**SEPT10 Septin 10, isoform CRA_c, Homo sapiens**

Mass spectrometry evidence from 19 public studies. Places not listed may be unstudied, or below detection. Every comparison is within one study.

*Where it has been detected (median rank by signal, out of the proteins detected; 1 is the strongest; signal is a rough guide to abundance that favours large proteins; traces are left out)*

- ARPE-19 cells | rank 810 of 8300 (1 study)
- infrarenal aorta | rank 990 of 2300 (1 study)
- urothelial cells (Homo sapiens with BK polyomavirus) | rank 1900 of 7500 (1 study)
- urothelial cells | rank 1900 of 7500 (1 study)
- craniopharyngioma | rank 1600 of 5300 (1 study)
- renal proximal tubular epithelial cells | rank 2100 of 7500 (1 study)
- renal proximal tubular epithelial cells (Homo sapiens with BK polyomavirus) | rank 2200 of 7500 (1 study)
- retina | rank 1200 of 2100 (1 study)
- BT-20 cells | rank 2500 of 8100 (1 study)
- hTERT-BJ-5ta fibroblasts | rank 1400 of 2300 (1 study)
- coronary artery smooth muscle cells | rank 1800 of 3600 (2 studies, 1500 to 2000)
- Hs 578T cells | rank 2500 of 5800 (1 study)
- cervical squamous cell carcinoma cells | rank 2600 of 6300 (1 study)
- monocyte-derived mature dendritic cells | rank 2100 of 3900 (1 study)
- mature monocyte-derived dendritic cells | rank 2200 of 3800 (1 study)
- prefrontal cortex | rank 3500 of 8500 (1 study)
- monocyte-derived mature dendritic cells (Homo sapiens with Human alphaherpesvirus 2) | rank 2400 of 3900 (1 study)
- bone marrow mesenchymal stem cells | rank 3500 of 7100 (1 study)
- osteosarcoma cells | rank 3500 of 7100 (1 study)
- monocyte-derived mature dendritic cells (Homo sapiens with Human alphaherpesvirus 1) | rank 2600 of 3900 (1 study)
- proximal tubular epithelial cells | rank 3500 of 6400 (1 study)
- osteoblasts | rank 3800 of 7100 (1 study)
- giant cell tumor of bone cells | rank 4000 of 7000 (1 study)
- MCF7 cells | rank 4800 of 8600 (1 study)
- breast tumor | rank 4700 of 6700 (1 study)

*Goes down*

- aneurysm tissue without thrombus vs control aorta — infrarenal abdominal aorta tissue from human adults — 2.8× (n=5)
- day 7 of differentiation vs day 0 iPSCs — human Ff-I01 iPSCs differentiated into hepatocyte-like cells in 2D culture — 2.3× (n=3)
- day 9 of differentiation vs day 0 iPSCs — human Ff-I01 iPSCs differentiated into hepatocyte-like cells in 2D culture — 2.2× (n=3)
- day 11 of differentiation vs day 0 iPSCs — human Ff-I01 iPSCs differentiated into hepatocyte-like cells in 2D culture — 1.5× (n=3)
- day 13 of differentiation vs day 0 iPSCs — human Ff-I01 iPSCs differentiated into hepatocyte-like cells in 2D culture — 1.5× (n=3)
- large cell neuroendocrine carcinoma vs adenocarcinoma — early-stage non-small cell lung cancer tumours — 1.4× (n=10)

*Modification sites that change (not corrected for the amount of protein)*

- S4 phosphorylation (E7EW69): vvDD-IL2 vaccinia virus infection vs mock — human PANC-1 pancreatic carcinoma cells — 2.2× higher (n=4)